**DBNL, Drebrin-like protein in Bos taurus**

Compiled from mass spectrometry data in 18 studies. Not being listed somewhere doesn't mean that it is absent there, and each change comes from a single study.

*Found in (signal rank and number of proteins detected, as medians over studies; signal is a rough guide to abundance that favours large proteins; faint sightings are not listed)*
* testis [no. 350 of 4400 (1 study)]
* kidney [no. 430 of 5200 (1 study)]
* oocytes [no. 190 of 560 (1 study)]
* arcuate nucleus [no. 540 of 4300 (1 study)]
* rumen epithelium [no. 470 of 3000 (1 study)]
* corpus luteum [no. 480 of 1700 (1 study)]
* granulosa cells [no. 920 of 4100 (1 study)]
* cerebral cortex [no. 540 of 1200 (1 study)]
* cumulus cells [no. 780 of 2100 (1 study)]
* endometrial epithelial cells [no. 700 of 1700 (1 study)]
* blastocyst [no. 850 of 2300 (1 study)]
* anterior pituitary [no. 1100 of 3800 (1 study)]
* submandibular gland [no. 1000 of 3100 (1 study)]
* myoblasts [no. 1600 of 4800 (1 study)]
* MDBK cells (Bos taurus with Caprine alphaherpesvirus 1) [no. 1500 of 3100 (1 study)]
* MDBK cells [no. 1600 of 3100 (1 study)]

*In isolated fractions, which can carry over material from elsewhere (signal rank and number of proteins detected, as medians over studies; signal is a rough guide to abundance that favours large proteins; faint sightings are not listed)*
* lens cortex, soluble fraction [no. 130 of 710 (1 study)]
* oviduct, decellularized extracellular matrix [no. 600 of 2500 (1 study)]

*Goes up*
* pools of 4 in vivo-developed embryos from Holstein donor cows | blastocyst vs 8-12 cell stage | 7.8-fold (n=4)

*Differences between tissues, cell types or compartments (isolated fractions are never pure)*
* Bos taurus decellularized extracellular matrix | endometrium vs oviduct | 1.5-fold lower (n=10)
* insoluble fraction of lens cortex fiber cells from bovine lenses | outer cortex region 1 vs outer cortex region 2 | 3.6-fold lower (n=4)
* soluble fraction of lens cortex fiber cells from bovine lenses | outer cortex region 1 vs outer cortex region 2 | 2.5-fold lower (n=4)